# Small molecules identified in blood plasma from people with first-episode psychosis

Blood plasma was collected from patients after a first episode of psychosis, extracted, and analysed by untargeted reversed-phase liquid chromatography–mass spectrometry in positive ion mode. Many such patients are already taking antipsychotic medication, so drugs and their metabolites can appear in plasma alongside endogenous and dietary compounds.

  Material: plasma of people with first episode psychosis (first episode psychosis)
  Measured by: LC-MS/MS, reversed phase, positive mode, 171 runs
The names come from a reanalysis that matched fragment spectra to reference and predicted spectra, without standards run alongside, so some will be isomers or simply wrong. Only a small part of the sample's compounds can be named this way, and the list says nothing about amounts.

metabolite	runs found in
Glutamine	171/171
Glycerophosphocholine	171/171
Methionine	171/171
Phenylacetylglutamine	168/171
Histidine	165/171
N1-Methyl-2-pyridone-5-carboxamide	164/171
Phenylalanine	151/171
Nicotinamide	113/171
CAR 2:0	76/171
Hypaphorine	66/171
Tyrosine	50/171
Kynurenine	42/171
N-Acetylcarnosine	40/171
Arginine	38/171
Glutamic acid	35/171
Theobromine	30/171
Uric acid	30/171
Proline	16/171
Paliperidone	15/171
Indolelactic acid	12/171
Creatine	9/171
Spermine	9/171

The list is mostly amino acids and their derivatives, along with nicotinamide and its breakdown product N1-methyl-2-pyridone-5-carboxamide, and phenylacetylglutamine, which the host makes from a gut-microbial product. Theobromine and hypaphorine most likely come from diet, such as cocoa and legumes. Paliperidone is an antipsychotic, the active metabolite of risperidone, and reflects medication rather than endogenous metabolism. Each extract was injected in triplicate, so the run counts come from about a third as many patients.